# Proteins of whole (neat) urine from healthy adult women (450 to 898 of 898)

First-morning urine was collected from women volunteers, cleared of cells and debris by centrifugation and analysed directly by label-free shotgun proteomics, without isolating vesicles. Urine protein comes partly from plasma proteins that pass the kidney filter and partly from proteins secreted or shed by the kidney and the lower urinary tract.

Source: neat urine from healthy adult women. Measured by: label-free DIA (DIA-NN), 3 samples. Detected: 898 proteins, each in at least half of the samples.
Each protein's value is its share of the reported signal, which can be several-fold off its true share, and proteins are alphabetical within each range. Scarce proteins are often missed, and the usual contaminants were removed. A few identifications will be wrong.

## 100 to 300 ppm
ADGRE5 (Adhesion G protein-coupled receptor E5); ALDOB (Fructose-bisphosphate aldolase B); ANXA5 (Annexin A5); BGN (Biglycan); C3 (Complement C3); CAT (Catalase); CHMP2A (Charged multivesicular body protein 2a); CHMP2B (Charged multivesicular body protein 2b); CLEC5A (C-type lectin domain family 5 member A); COL28A1 (Collagen alpha-1(XXVIII) chain); FAM3C (Protein FAM3C); FBLN7 (Fibulin-7).
FCER1A (High affinity immunoglobulin epsilon receptor subunit alpha); GOLM1 (Golgi membrane protein 1); H1-4 (Histone H1.4); HSPA1A/HSPA1B (Heat shock 70 kDa protein 1A); HSPA5 (Endoplasmic reticulum chaperone BiP); ICAM2 (Intercellular adhesion molecule 2); IGFBP2 (Insulin-like growth factor-binding protein 2); IGFLR1 (IGF-like family receptor 1); IGHV1-46 (Immunoglobulin heavy variable 1-46); IGHV4-61/IGHV4-39/IGHV4-59/… (Immunoglobulin heavy variable 4-61); IGKV2-24 (Immunoglobulin kappa variable 2-24); IGLV3-21 (Immunoglobulin lambda variable 3-21).
IQGAP1 (Ras GTPase-activating-like protein IQGAP1); LAMA4 (Laminin subunit alpha-4); LAMA5 (Laminin subunit alpha-5); LRRC19 (Leucine-rich repeat-containing protein 19); MAN1A1 (Mannosyl-oligosaccharide 1,2-alpha-mannosidase IA); MME (Neprilysin); NECTIN4 (Nectin-4); NOTCH3 (Neurogenic locus notch homolog protein 3); OLFM4 (Olfactomedin-4); PGLYRP2 (N-acetylmuramoyl-L-alanine amidase); PLBD2 (Putative phospholipase B-like 2); TNFRSF1B (Tumor necrosis factor receptor superfamily member 1B).
TSPAN3 (Tetraspanin-3); UPK1A (Uroplakin-1a); UPK2 (Uroplakin-2); XPNPEP2 (Xaa-Pro aminopeptidase 2).

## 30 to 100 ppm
A2ML1 (Alpha-2-macroglobulin-like protein 1); ABCB1 (ATP-dependent translocase ABCB1); ABHD14B (Putative protein-lysine deacylase ABHD14B); ABI3BP (Target of Nesh-SH3); ADAMDEC1 (ADAM DEC1); ADAMTSL4 (ADAMTS-like protein 4); ADGRF5 (Adhesion G protein-coupled receptor F5); ADGRG1 (Adhesion G-protein coupled receptor G1); AHCY (Adenosylhomocysteinase); AHNAK (Neuroblast differentiation-associated protein AHNAK).
ALDH1A1 (Aldehyde dehydrogenase 1A1); ALDH7A1 (Alpha-aminoadipic semialdehyde dehydrogenase); ALDOA (Fructose-bisphosphate aldolase A); ALPI (Intestinal-type alkaline phosphatase); ANTXR1 (Anthrax toxin receptor 1); ANXA1 (Annexin A1); ANXA2 (Annexin A2); APEH (Acylamino-acid-releasing enzyme); APLP2 (Amyloid beta precursor like protein 2); AQP2 (Aquaporin-2).
ARPC3 (Actin-related protein 2/3 complex subunit 3); ARSB (Arylsulfatase B); ASGR2 (Asialoglycoprotein receptor 2); ASS1 (Argininosuccinate synthase); ATP1A1 (Sodium/potassium-transporting ATPase subunit alpha-1); ATP1B1 (Sodium/potassium-transporting ATPase subunit beta-1); ATP6AP2 (Renin receptor); ATP6V1A (V-type proton ATPase catalytic subunit A); ATP6V1B1 (V-type proton ATPase subunit B, kidney isoform); ATP6V1H (V-type proton ATPase subunit H).
B4GAT1 (Beta-1,4-glucuronyltransferase 1); BASP1 (Brain acid soluble protein 1); BST1 (ADP-ribosyl cyclase/cyclic ADP-ribose hydrolase 2); C11orf54 (Ester hydrolase C11orf54); C4A (Complement C4-A); C4BPB (C4b-binding protein beta chain); C9 (Complement component C9); CA12 (Carbonic anhydrase 12); CA2 (Carbonic anhydrase 2); CAB39 (Calcium-binding protein 39).
CANT1 (Soluble calcium-activated nucleotidase 1); CAPN7 (Calpain-7); CCT6A (T-complex protein 1 subunit zeta); CD163 (Scavenger receptor cysteine-rich type 1 protein M130); CD177 (CD177 antigen); CD209 (CD209 antigen); CD276 (CD276 antigen); CD47 (Leukocyte surface antigen CD47); CD63 (CD63 antigen); CDC42 (Cell division control protein 42 homolog).
CDH11 (Cadherin-11); CDH16 (Cadherin-16); CDHR2 (Cadherin-related family member 2); CFB (Complement factor B); CFH (Complement factor H); CFHR1 (Complement factor H-related protein 1); CFHR2 (Complement factor H-related protein 2); CHL1 (Neural cell adhesion molecule L1-like protein); CHMP4B (Charged multivesicular body protein 4b); CHODL (Chondrolectin).
CKB (Creatine kinase B-type); CLEC14A (C-type lectin domain family 14 member A); CLEC3B (Tetranectin); CLN5 (Bis(monoacylglycero)phosphate synthase CLN5); CLSTN1 (Calsyntenin-1); CNDP2 (Cytosolic non-specific dipeptidase); COL1A2 (Collagen alpha-2(I) chain); COL5A3 (Collagen alpha-3(V) chain); COMP (Cartilage oligomeric matrix protein); COTL1 (Coactosin-like protein).
CPNE3 (Copine-3); CRISP3 (Cysteine-rich secretory protein 3); CST4 (Cystatin-S); CYCS (Cytochrome c); DAG1 (Dystroglycan 1); DBI (Acyl-CoA-binding protein); DDAH1 (N(G),N(G)-dimethylarginine dimethylaminohydrolase 1); DDAH2 (Putative hydrolase DDAH2); DDR2 (Discoidin domain-containing receptor 2); DERPC (Decreased expression in renal and prostate cancer protein).
DIP2B (Disco-interacting protein 2 homolog B); DNASE2 (Deoxyribonuclease-2-alpha); DNER (Delta and Notch-like epidermal growth factor-related receptor); DPP7 (Dipeptidyl peptidase 2); DSG3 (Desmoglein-3); DSP (Desmoplakin); DSTN (Destrin); EPHA7 (Ephrin type-A receptor 7); EPHB2 (Ephrin type-B receptor 2); EPHB3 (Ephrin type-B receptor 3).
EPHB6 (Ephrin type-B receptor 6); EPS8 (Epidermal growth factor receptor kinase substrate 8); EPS8L2 (Epidermal growth factor receptor kinase substrate 8-like protein 2); EVPL (Envoplakin); EZR (Ezrin); FABP3 (Fatty acid-binding protein, heart); FAM151A (Protein FAM151A); FAM3B (Protein FAM3B); FASN (Fatty acid synthase); FBP1 (Fructose-1,6-bisphosphatase 1).
FCGBP (IgGFc-binding protein); FGL2 (Fibroleukin); FLOT2 (Flotillin-2); FZD8 (Frizzled-8); GALNS (N-acetylgalactosamine-6-sulfatase); GLA (Alpha-galactosidase A); GLB1 (Beta-galactosidase); GLG1 (Golgi apparatus protein 1); GLO1 (Lactoylglutathione lyase); GLRX (Glutaredoxin-1).
GM2A (Ganglioside GM2 activator); GNA11 (Guanine nucleotide-binding protein subunit alpha-11); GNAS (Guanine nucleotide-binding protein G(s) subunit alpha isoforms short); GNB1 (Guanine nucleotide-binding protein G(I)/G(S)/G(T) subunit beta-1); GNB2 (Guanine nucleotide-binding protein G(I)/G(S)/G(T) subunit beta-2); GPC1 (Glypican-1); GPC3 (Glypican-3); GPR180 (Integral membrane protein GPR180); GPRC5A (Retinoic acid-induced protein 3); GRHPR (Glyoxylate reductase/hydroxypyruvate reductase).
GSTP1 (Glutathione S-transferase P); HPN (Serine protease hepsin); HRG (Histidine-rich glycoprotein); HSP90AB1 (Heat shock protein HSP 90-beta); HSPA7 (Putative heat shock 70 kDa protein 7); HSPB1 (Heat shock protein beta-1); ICAM1 (Intercellular adhesion molecule 1); IDS (Iduronate 2-sulfatase); IFNAR2 (Interferon alpha/beta receptor 2); IGF2R (Cation-independent mannose-6-phosphate receptor).
IGHV3-15 (Immunoglobulin heavy variable 3-15); IGHV3-35 (Probable non-functional immunoglobulin heavy variable 3-35); IGHV3-43D (Immunoglobulin heavy variable 3-43D); IGHV6-1 (Immunoglobulin heavy variable 6-1); IGKV2D-29/IGKV2-29 (Immunoglobulin kappa variable 2D-29); IL13RA1 (Interleukin-13 receptor subunit alpha-1); IL1RAP (Interleukin-1 receptor accessory protein); IL2RA (Interleukin-2 receptor subunit alpha); IL6ST (Interleukin-6 receptor subunit beta); ITM2B (Integral membrane protein 2B).
KIF12 (Kinesin-like protein KIF12); KLRK1 (NKG2-D type II integral membrane protein); KRAS (GTPase KRas); KRT18 (Keratin, type I cytoskeletal 18); L1CAM (Neural cell adhesion molecule L1); LAYN (Layilin); LCAT (Phosphatidylcholine-sterol acyltransferase); LDHA (L-lactate dehydrogenase A chain); LDHB (L-lactate dehydrogenase B chain); LGALS3 (Galectin-3).
LGALS7 (Galectin-7); LGALS9 (Galectin-9); LILRB4 (Leukocyte immunoglobulin-like receptor subfamily B member 4); LRP10 (Low-density lipoprotein receptor-related protein 10); LSAMP (Limbic system-associated membrane protein); LSR (Lipolysis-stimulated lipoprotein receptor); LTBR (Tumor necrosis factor receptor superfamily member 3); LTF (Lactotransferrin); LUM (Lumican); LYPD1 (Ly6/PLAUR domain-containing protein 1).
MAL2 (Protein MAL2); MAN2B2 (Epididymis-specific alpha-mannosidase); MAPK3 (Mitogen-activated protein kinase 3); MDH1 (Malate dehydrogenase, cytoplasmic); MEGF8 (Multiple epidermal growth factor-like domains protein 8); MEGF9 (Multiple epidermal growth factor-like domains protein 9); MFGE8 (Lactadherin); MMP9 (Matrix metalloproteinase-9); MMRN2 (Multimerin-2); MPST (3-mercaptopyruvate sulfurtransferase).
MSN (Moesin); MUC5B (Mucin-5B); MVB12A (Multivesicular body subunit 12A); MYDGF (Myeloid-derived growth factor); MZB1 (Marginal zone B- and B1-cell-specific protein); NAP1L4 (Nucleosome assembly protein 1-like 4); NECTIN1 (Nectin-1); NECTIN3 (Nectin-3); NEO1 (Neogenin); NPTN (Neuroplastin).
NQO2 (Ribosyldihydronicotinamide dehydrogenase [quinone]); NUCB1 (Nucleobindin-1); NUDT1 (Oxidized purine nucleoside triphosphate hydrolase); P2RX4 (P2X purinoceptor 4); PAPPA2 (Pappalysin-2); PCDH1 (Protocadherin-1); PCDHGC3 (Protocadherin gamma-C3); PDCD1LG2 (Programmed cell death 1 ligand 2); PELI2 (E3 ubiquitin-protein ligase pellino homolog 2); PEPD (Xaa-Pro dipeptidase).
PFN1 (Profilin-1); PGK1 (Phosphoglycerate kinase 1); PHPT1 (14 kDa phosphohistidine phosphatase); PKM (Pyruvate kinase PKM); PLAU (Urokinase-type plasminogen activator); PLAUR (Urokinase plasminogen activator surface receptor); PLSCR1 (Phospholipid scramblase 1); PPL (Periplakin); PRDX1 (Peroxiredoxin-1); PRDX5 (Peroxiredoxin-5, mitochondrial).
PRDX6 (Peroxiredoxin-6); PROM2 (Prominin-2); PSME1 (Proteasome activator complex subunit 1); PTPRF (Receptor-type tyrosine-protein phosphatase F); PTPRG (Receptor-type tyrosine-protein phosphatase gamma); PTPRS (Receptor-type tyrosine-protein phosphatase S); PTTG1IP (Pituitary tumor-transforming gene 1 protein-interacting protein); PVALB (Parvalbumin alpha); QDPR (Dihydropteridine reductase); RAB10 (Ras-related protein Rab-10).
RAB27B (Ras-related protein Rab-27B); RALB (Ras-related protein Ral-B); RAN (GTP-binding nuclear protein Ran); RAP1A (Ras-related protein Rap-1A); RELT (Tumor necrosis factor receptor superfamily member 19L); RIDA (2-iminobutanoate/2-iminopropanoate deaminase); RNF149 (E3 ubiquitin-protein ligase RNF149); ROR1 (Inactive tyrosine-protein kinase transmembrane receptor ROR1); S100A11 (Protein S100-A11); S100P (Protein S100-P).
SCEL (Sciellin); SCN3B (Sodium channel regulatory subunit beta-3); SCPEP1 (Retinoid-inducible serine carboxypeptidase); SCUBE1 (Signal peptide, CUB and EGF-like domain-containing protein 1); SDC1 (Syndecan-1); SDC2 (Syndecan-2); SDF4 (45 kDa calcium-binding protein); SERPINA6 (Corticosteroid-binding globulin); SERPINA7 (Thyroxine-binding globulin); SERPINF1 (Pigment epithelium-derived factor).
SERPINF2 (Alpha-2-antiplasmin); SERPINI1 (Neuroserpin); SIRPB1 (Signal-regulatory protein beta-1); SLC12A1 (Solute carrier family 12 member 1); SLC2A5 (Solute carrier family 2, facilitated glucose transporter member 5); SLC44A2 (Choline transporter-like protein 2); SMIM5 (Small integral membrane protein 5); SMO (Protein smoothened); SORL1 (Sortilin-related receptor); SORT1 (Sortilin).
SPINK7 (Serine protease inhibitor Kazal-type 7); SPINT1 (Kunitz-type protease inhibitor 1); SPOCK2 (Testican-2); STOM (Stomatin); SUSD2 (Sushi domain-containing protein 2); TACSTD2 (Tumor-associated calcium signal transducer 2); TGOLN2 (Trans-Golgi network integral membrane protein 2); THBS4 (Thrombospondin-4); TICAM2/TMED7 (TIR domain-containing adapter molecule 2); TINAGL1 (Tubulointerstitial nephritis antigen-like).
TMPRSS2 (Transmembrane protease serine 2); TMSB10 (Thymosin beta-10); TNFRSF11A (Tumor necrosis factor receptor superfamily member 11A); TOLLIP (Toll-interacting protein); TPI1 (Triosephosphate isomerase); TSG101 (Tumor susceptibility gene 101 protein); TSPAN9 (Tetraspanin-9); TUBA1C (Tubulin alpha-1C chain); TUBA4A (Tubulin alpha-4A chain); TYK2 (Non-receptor tyrosine-protein kinase TYK2).
TYRO3 (Tyrosine-protein kinase receptor TYRO3); VAT1 (Synaptic vesicle membrane protein VAT-1 homolog); VCAN (Versican core protein); VNN1 (Pantetheinase); VPS28 (Vacuolar protein sorting-associated protein 28 homolog); VPS36 (Vacuolar protein-sorting-associated protein 36); VPS4A (Vacuolar protein sorting-associated protein 4A); VWF (von Willebrand factor); YWHAB (14-3-3 protein beta/alpha); YWHAE (14-3-3 protein epsilon).
YWHAZ (14-3-3 protein zeta/delta).

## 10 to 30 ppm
ACE (Angiotensin-converting enzyme); ADAMTSL2 (ADAMTS-like protein 2); ADIRF (Adipogenesis regulatory factor); AKR1A1 (Aldo-keto reductase family 1 member A1); AKR1B1 (Aldo-keto reductase family 1 member B1); ALPL (Alkaline phosphatase, tissue-nonspecific isozyme); ANXA3 (Annexin A3); ANXA4 (Annexin A4); ANXA6 (Annexin A6); AOC1 (Diamine oxidase [copper-containing]); APCS (Serum amyloid P-component); APOA1 (Apolipoprotein A-I); APOA2 (Apolipoprotein A-II); ARG1 (Arginase-1); ARMH4 (Armadillo-like helical domain-containing protein 4); ARSF (Arylsulfatase F); ATP6AP1 (V-type proton ATPase subunit S1); B4GALT1 (Beta-1,4-galactosyltransferase 1); BAIAP2 (BAR/IMD domain-containing adapter protein 2); BAIAP2L1 (BAR/IMD domain-containing adapter protein 2-like 1); BPIFB1 (BPI fold-containing family B member 1); BST2 (Bone marrow stromal antigen 2); CA4 (Carbonic anhydrase 4); CACNA2D1 (Voltage-dependent calcium channel subunit alpha-2/delta-1).
CALU (Calumenin); CAST (Calpastatin); CBR1 (Carbonyl reductase [NADPH] 1); CD160 (CD160 antigen); CD200 (OX-2 membrane glycoprotein); CD2AP (CD2-associated protein); CD33 (Myeloid cell surface antigen CD33); CD46 (Membrane cofactor protein); CDH19 (Cadherin-19); CEACAM1 (Cell adhesion molecule CEACAM1); CEACAM7 (Cell adhesion molecule CEACAM7); CHMP1A (Charged multivesicular body protein 1a); CHMP3 (Charged multivesicular body protein 3); CHMP4C (Charged multivesicular body protein 4c); CLIC1 (Chloride intracellular channel protein 1); CMBL (Carboxymethylenebutenolidase homolog); CNP (2',3'-cyclic-nucleotide 3'-phosphodiesterase); COL18A1 (Collagen alpha-1(XVIII) chain); CRB2 (Protein crumbs homolog 2); CRCT1 (Cysteine-rich C-terminal protein 1); CSF1R (Macrophage colony-stimulating factor 1 receptor); CYBRD1 (Plasma membrane ascorbate-dependent reductase CYBRD1); DMBT1 (Scavenger receptor cysteine-rich domain-containing protein DMBT1); DSG2 (Desmoglein-2).
ENDOU (Uridylate-specific endoribonuclease); ENPEP (Glutamyl aminopeptidase); FGB (Fibrinogen beta chain); FGG (Fibrinogen gamma chain); FLOT1 (Flotillin-1); FLRT2 (Leucine-rich repeat transmembrane protein FLRT2); FZD1 (Frizzled-1); GCHFR (GTP cyclohydrolase 1 feedback regulatory protein); GLOD4 (Glyoxalase domain-containing protein 4); GNAI3 (Guanine nucleotide-binding protein G(i) subunit alpha-3); GNAO1 (Guanine nucleotide-binding protein G(o) subunit alpha); GNAQ (Guanine nucleotide-binding protein G(q) subunit alpha); GNG12 (Guanine nucleotide-binding protein G(I)/G(S)/G(O) subunit gamma-12); GOT1 (Aspartate aminotransferase, cytoplasmic); HEBP2 (Heme-binding protein 2); HSP90AA1 (Heat shock protein HSP 90-alpha); ICAM3 (Intercellular adhesion molecule 3); IGHV3-38 (Probable non-functional immunoglobulin heavy variable 3-38); JUP (Junction plakoglobin); KLK13 (Kallikrein-13); LY6H (Lymphocyte antigen 6H); MAG (Myelin-associated glycoprotein); MAPK1 (Mitogen-activated protein kinase 1); MARCKS (Myristoylated alanine-rich C-kinase substrate).
MATN4 (Matrilin-4); MOCS2 (Molybdopterin synthase sulfur carrier subunit); MPO (Myeloperoxidase); MRC2 (C-type mannose receptor 2); MYO1C (Unconventional myosin-Ic); NAGA (Alpha-N-acetylgalactosaminidase); NDRG1 (Protein NDRG1); NEU1 (Sialidase-1); NHERF1 (Na(+)/H(+) exchange regulatory cofactor NHE-RF1); NPC1 (NPC intracellular cholesterol transporter 1); NPHS2 (Podocin); NPR3 (Atrial natriuretic peptide receptor 3); OAF (Out at first protein homolog); PARK7 (Parkinson disease protein 7); PBLD (Phenazine biosynthesis-like domain-containing protein); PDZK1IP1 (PDZK1-interacting protein 1); PEAR1 (Platelet endothelial aggregation receptor 1); PGAM1 (Phosphoglycerate mutase 1); PGD (6-phosphogluconate dehydrogenase, decarboxylating); PLD3 (5'-3' exonuclease PLD3); PLS3 (Plastin-3); PLXNB2 (Plexin-B2); PTK7 (Inactive tyrosine-protein kinase 7); RAB7A (Ras-related protein Rab-7a).
RDX (Radixin); RHOA (Transforming protein RhoA); RNASE7 (Ribonuclease 7); RPS13 (Small ribosomal subunit protein uS15); SARG (Specifically androgen-regulated gene protein); SCN1B (Sodium channel regulatory subunit beta-1); SEMA5A (Semaphorin-5A); SERPINB6 (Serpin B6); SH3BGRL (Adapter SH3BGRL); SHISA2 (Protein shisa-2 homolog); SHMT1 (Serine hydroxymethyltransferase, cytosolic); SLC12A3 (Solute carrier family 12 member 3); SLC26A4 (Pendrin); SLC28A1 (Sodium/nucleoside cotransporter 1); SLC3A2 (Amino acid transporter heavy chain SLC3A2); SLK (STE20-like serine/threonine-protein kinase); SPARCL1 (SPARC-like protein 1); STK10 (Serine/threonine-protein kinase 10); TAOK2 (Serine/threonine-protein kinase TAO2); TM7SF3 (Transmembrane 7 superfamily member 3); TNFRSF10C (Tumor necrosis factor receptor superfamily member 10C); TTYH3 (Protein tweety homolog 3); TUBB4B (Tubulin beta-4B chain); UNC5C (Netrin receptor UNC5C).
VPS37D (Vacuolar protein sorting-associated protein 37D); WASL (Actin nucleation-promoting factor WASL); YWHAG (14-3-3 protein gamma).

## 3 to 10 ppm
ACTN4 (Alpha-actinin-4); ANXA7 (Annexin A7); AQP1 (Aquaporin-1); EEF2 (Elongation factor 2); IDH1 (Isocitrate dehydrogenase [NADP] cytoplasmic); MAT2A (S-adenosylmethionine synthase isoform type-2); PCBD1 (Pterin-4-alpha-carbinolamine dehydratase); POF1B (Protein POF1B); PTGR1 (Prostaglandin reductase 1); RBP5 (Retinol-binding protein 5); RHOC (Rho-related GTP-binding protein RhoC); RPS26/RPS26P11 (Small ribosomal subunit protein eS26); SNAP23 (Synaptosomal-associated protein 23); TSPAN1 (Tetraspanin-1); UCHL1 (Ubiquitin carboxyl-terminal hydrolase isozyme L1).